## At2g34740 – Probable protein phosphatase 2C 28, Arabidopsis thaliana

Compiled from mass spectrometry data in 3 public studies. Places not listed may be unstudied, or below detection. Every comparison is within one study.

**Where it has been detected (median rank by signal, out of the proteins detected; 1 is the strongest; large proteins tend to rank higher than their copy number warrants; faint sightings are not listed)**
seed — no. 2500 of 7800 (1 study)

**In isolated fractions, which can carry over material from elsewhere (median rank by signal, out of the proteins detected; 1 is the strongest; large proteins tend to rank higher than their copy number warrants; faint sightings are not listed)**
seed, polysomes — no. 380 of 5300 (1 study)
seed, monosomes — no. 440 of 6300 (1 study)

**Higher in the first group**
seeds of Arabidopsis thaliana accession Cvi-0 vs seeds of Arabidopsis thaliana accession Col-0; Cvi-0 vs Col-0, imbibed seeds, monosomal fraction: 19x (n=3)
seeds of Arabidopsis thaliana accession Cvi-0 vs seeds of Arabidopsis thaliana accession Col-0; Cvi-0 vs Col-0, imbibed seeds, polysomal fraction: 11x (n=3)
8-day-old dark-grown seedlings of Arabidopsis thaliana; lon1-1 mutant vs wild type Col-0: 1.7x (n=3)

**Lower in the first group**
seeds of Arabidopsis thaliana accession Col-0; imbibed (48 h) vs after-ripened seeds, monosomal fraction: 9.9x (n=3)
seeds of Arabidopsis thaliana accession Col-0; imbibed (48 h) vs freshly harvested seeds, polysomal fraction: 16x (n=3)